SEC14L4, SEC14-like protein 4 in Homo sapiens

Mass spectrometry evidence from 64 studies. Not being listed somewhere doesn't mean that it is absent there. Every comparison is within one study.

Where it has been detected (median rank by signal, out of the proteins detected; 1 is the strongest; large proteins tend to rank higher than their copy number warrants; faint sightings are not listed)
- blood  rank 200 of 3400 (1 study)
- red blood cells  rank 340 of 840 (3 studies, 270 to 450)
- reticulocytes  rank 450 of 1200 (1 study)
- intervertebral disc  rank 640 of 1400 (1 study)
- bone marrow reticulocytes  rank 880 of 1700 (1 study)
- infected red blood cells (Plasmodium falciparum with Homo sapiens)  rank 950 of 1900 (1 study)
- primary hepatocytes  rank 1800 of 5400 (2 studies)
- hepatocytes  rank 1600 of 3500 (7 studies, 1500 to 3100)
- subcutaneous adipose tissue  rank 1900 of 4800 (2 studies, 1800 to 2100)
- liver  rank 2000 of 4900 (15 studies, middle half 1800 to 2400)
- hepatocyte spheroids  rank 2400 of 3700 (1 study)
- SW620 cells  rank 3600 of 7300 (2 studies, 3600 to 3700)
- A549 cells (Homo sapiens with Simian adenovirus Y25 with Severe acute respiratory syndrome coronavirus 2)  rank 3500 of 6400 (1 study)
- skull  rank 3300 of 5100 (1 study)
- SW480 cells  rank 4200 of 8200 (4 studies, 2700 to 4900)
- cerebral cortex  rank 3700 of 5500 (1 study)
- A549 cells  rank 4300 of 7200 (6 studies, 990 to 4900)
- Huh7 cells  rank 4400 of 7200 (1 study)
- metastatic pancreatic ductal adenocarcinoma tumor  rank 4400 of 7000 (1 study)
- induced pluripotent stem cells  rank 5000 of 8800 (2 studies, 4900 to 5100)
- breast  rank 4500 of 7300 (1 study)
- PC-3 cells  rank 5100 of 9000 (1 study)
- HCT116 cells  rank 4900 of 8200 (4 studies, 3600 to 6300)
- PSN1 cells  rank 5400 of 8900 (1 study)
- RKO cells  rank 5000 of 7300 (1 study)
- T-REx-293 cells  rank 6000 of 8900 (1 study)

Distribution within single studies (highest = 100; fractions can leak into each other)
- BT-20 cells 100, HCC38 cells 96, SUM149PT cells 90, HCC1419 cells 88, down to CAL-51 cells 38
- red blood cells 100, reticulocytes 70, bone marrow reticulocytes 30

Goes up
- polychromatophilic stage vs late basophilic stage — FACS-sorted erythroid cells from in vitro differentiation of human CD34+ hematopoietic stem and progenitor cells — 1.6× (n=4)
- gefitinib-resistant HCC827/GR vs parental HCC827 — human HCC827 lung adenocarcinoma cells — quantified only in GR resistant (n=3)
- day 11 vs day 7 of culture — human hematopoietic stem cells cultured ex vivo — quantified only in Day 11 (n=4)
- CD44 siRNA knockdown vs control — human MDA-MB-468 breast cancer cells — 1.3× (n=3)
- RMC-7977 (168 h) vs DMSO — human PANC-1 pancreatic cancer cells — 1.7× (n=3)
- PC3 prostate cancer cells vs benign RWPE-1 cells, both in MEM — human PC3 prostate cancer cells vs human RWPE-1 benign prostate epithelial cells — quantified only in PC3 (n=3)

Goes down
- adrenocortical tumour vs normal adrenal tissue — adrenal gland tissue from children — 1.7× (n=32)
- bone marrow (immature) reticulocytes vs circulating reticulocytes — human bone marrow reticulocytes vs human circulating reticulocytes isolated from peripheral blood — 2.4× (n=4)
- triple-negative breast tumor vs matched adjacent non-tumor tissue — surgically resected breast tissue from patients with triple-negative breast cancer — 5.9× (n=9)
- BRG1 knockout after 8 months vs early time point — human HCT116 colorectal cancer cells — 1.4× (n=2)
- iPSC 201B7 vs parental dermal fibroblasts — human induced pluripotent stem cells 201B7 vs human dermal fibroblasts HDF1388 in culture — 2× (n=3)
- day 3 of neuronal differentiation vs undifferentiated iPSCs — human KOLF2.1J iPSCs differentiated into neurons in culture — 9.9× (n=5)
- day 7 of neuronal differentiation vs undifferentiated iPSCs — human KOLF2.1J iPSCs differentiated into neurons in culture — quantified only in day 0 (n=5)
- day 10 of neuronal differentiation vs undifferentiated iPSCs — human KOLF2.1J iPSCs differentiated into neurons in culture — quantified only in day 0 (n=5)
- day 14 of neuronal differentiation vs undifferentiated iPSCs — human KOLF2.1J iPSCs differentiated into neurons in culture — quantified only in day 0 (n=5)
- day 21 of neuronal differentiation vs undifferentiated iPSCs — human KOLF2.1J iPSCs differentiated into neurons in culture — quantified only in day 0 (n=5)
- hepatocellular carcinoma tumor vs adjacent non-tumor tissue — liver tissue from patients with hepatocellular carcinoma — 4.6× (n=124)
- hepatocellular carcinoma tumor vs matched adjacent non-tumor tissue — liver tissue of hepatocellular carcinoma patients — 1.8× (n=8)
- lymphocyte-rich hepatocellular carcinoma vs adjacent normal tissue — formalin-fixed paraffin-embedded liver tissue from patients with hepatocellular carcinoma — 2.3× (n=13)
- long-term estrogen-deprived (LTED) vs parental, both serum-starved and unstimulated — human MCF7 breast cancer cells — quantified only in parental 0 min (n=3)
- tamoxifen-resistant (TAMR) vs parental, both serum-starved and unstimulated — human MCF7 breast cancer cells — quantified only in parental 0 min (n=3)

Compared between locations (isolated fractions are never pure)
- hepatic stellate cells vs hepatocytes — Homo sapiens — quantified only in Hepatocytes (n=3)
- liver sinusoidal endothelial cells vs hepatocytes — Homo sapiens — quantified only in Hepatocytes (n=3)